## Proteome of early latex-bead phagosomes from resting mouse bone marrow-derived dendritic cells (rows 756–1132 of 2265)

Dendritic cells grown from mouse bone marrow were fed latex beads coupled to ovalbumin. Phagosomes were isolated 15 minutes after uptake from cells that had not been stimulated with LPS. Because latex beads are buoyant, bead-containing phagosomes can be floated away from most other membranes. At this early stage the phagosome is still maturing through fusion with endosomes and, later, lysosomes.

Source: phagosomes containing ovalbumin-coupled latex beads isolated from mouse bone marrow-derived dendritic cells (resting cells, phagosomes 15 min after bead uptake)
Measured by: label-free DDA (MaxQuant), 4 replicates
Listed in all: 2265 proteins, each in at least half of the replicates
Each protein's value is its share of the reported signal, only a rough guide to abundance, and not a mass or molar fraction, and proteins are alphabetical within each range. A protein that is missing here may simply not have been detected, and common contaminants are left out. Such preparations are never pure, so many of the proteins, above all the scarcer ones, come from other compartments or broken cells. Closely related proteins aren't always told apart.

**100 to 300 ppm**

Abcd1
Actr2
Adgre1
Atp1a3
Atp5me
Cdk5rap3
Copb1
Creld1
Ddx1
Derpc
Dnajc13
Dync1i2
Eif3c
Eif3g
Eif4a3
Fkbp2
Fus
G3bp2
Gm20425
H2-DMa
Hook3
Ilk
Kctd12
Lilrb4a
Lrrc8c
Lrrfip1
Ncor2
Ndrg1
Ndufa7
Nolc1
Nsdhl
Nucb2
Ogdh
Pgrmc1
Plekho2
Ppfibp1
Qars
Rab18
Rab44
Rbm25
Rbm3
Retreg3
Rpl27a
S100a11
Scp2
Septin9
Sh3kbp1
Shtn1
Slc37a2
Slc38a7
Snrnp70
Sorl1
Stx3
Tbxas1
Tes
Tfrc
Tmed7
Tmem43
Tollip
Uqcrc1
Uqcrq
Vsir
Washc5

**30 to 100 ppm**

Abcc1
Acadl
Acadm
Acbd3
Acin1
Actn1
Adam17
Adgrg3
Akap10
Akr1a1
Alcam
Aldh3a2
Aldh3b1
Ankrd13a
Anp32a
Ap2a2
Arfip1
Arhgap30
Arhgdia
Arhgdib
Arhgef6
Arid1a
Arpc4
Arpc5
Atad3a
Atg3
Atp5f1e
Atp5po
Bag6
Baiap2
Bin1
Bst2
Bud31
C2cd2l
C5ar1
Ca4
Caprin1
Capza1
Cbl
Cbx3
Ccdc47
Ccr1
Cct2
Cct6a
Cd200r1
Cd244
Cd2ap
Cd300lf
Cd84
Cdc5l
Cdh1
Cdk9
Cebpb
Cenpv
Cep290
Chmp4b
Ckap5
Clcn5
Clec10a
Cln3
Cmc1
Cmklr1
Cmtr1
Copz1
Coro1b
Coro7
Cox6c
Cpeb4
Cpne3
Cpt1a
Crtc2
Csrp1
Ctage5
Ctnna1
Ctsc
Cyb5r3
Cybc1
Cyp4f13
D17h6s53e
Ddx19a
Ddx56
Ddx6
Def6
Dhrs7
Dhx15
Dlat
Dnajc11
Dnajc3
Dnmt3a
Dock2
Dock8
Dok1
Dpf2
Dpysl2
Dstyk
Ebpl
Eef1b
Eef1d
Ehbp1
Eif2s3x
Eif3i
Elmo1
Elmo2
Eloa
Emc10
Emc3
Emilin2
Eps8
Ess2
Exoc4
Faf2
Fcho2
Fis1
Frg1
Fxr1
Galns
Gbf1
Gdap2
Glg1
Gm10020
Gm10093
Gm9242
Gm9790
Gnaq
Golgb1
Gpatch11
Gpr84
Grk6
Gvin1
H1-1
H1-3
Hadhb
Hgs
Hgsnat
Hm13
Hnrnpdl
Hnrnpf
Hsp90aa1
Hspe1
Hvcn1
Ifi35
Igbp1
Il16
Itga5
Kif16b
Kif3b
Lbr
Ldha
Leng1
Letm1
Lgals3
Limd2
Lman1
Lmna
Lnpk
Mapk3
Marcks
Mia3
Mindy1
Mink1
Mogs
Mpp1
Mtfr1l
Mtss1
Myef2
Myl12a
Myo9b
Naca
Naga
Napa
Napg
Ncf2
Ncf4
Nfkb2
Nfya
Ngp
Nmt1
Nomo1
Nop56
Nploc4
Nptn
Nucb1
Numb
Ociad1
Otud4
Oxct1
P33monox
Paics
Pcyt1a
Pdhb
Pdzd8
Pfkp
Pfn1
Pgk1
Phf5a
Piezo1
Pik3ap1
Pik3r4
Pitpna
Pkp4
Plau
Plekha1
Plxna1
Ppan
Ppfibp2
Ppp1r12c
Ppp1r21
Ppp2r1a
Ppt1
Prpf6
Psen1
Psma1
Psmd1
Pttg1ip
Q3TQI7 – Splicing factor C9orf78 homolog
Qki
Rab10
Rab6a
Rac2
Rae1
Rai14
Ranbp2
Rasa4
Rbm47
Rel
Reps1
Rgs14
Rhbdf2
Rpl13a
Rpl18a
Rpl27
Rpn2
Rps23
Rpsa
Rragc
Rsl1d1
Ruvbl2
Safb2
Sart1
Sbf1
Scamp2
Scyl2
Sdf2
Sec23b
Selenof
Septin2
Sfxn1
Sfxn3
Slc12a6
Slc15a3
Slc16a3
Slc17a5
Slc25a4
Slc29a3
Slc2a1
Slc35f6
Slc39a11
Slc7a5
Slmap
Smarce1
Smc3
Snrpf
Snx6
Specc1
Speg
Sppl2a
Sqstm1
Src
Srp14
Srrm1
Srrm2
Srsf9
Ssr1
Stim2
Stk10
Stk4
Strn
Stub1
Sumf1
Svil
Synj1
Tab2
Tap1
Tbc1d2b
Tfip11
Tgm2
Tmco1
Tmem165
Tmx1
Tnfrsf26
Tnfrsf9
Tor1b
Tprn
Trip11
Tubb2a
U2af1
Ubap2
Ugt1a9
Upf1
Uso1
Vac14
Vma22
Vps11
Vps16
Vps4b
Wasf2
Wbp11
Wdr1
Wdr7
Wdr81
Wipf1
Ythdf3
Ywhab
Znf326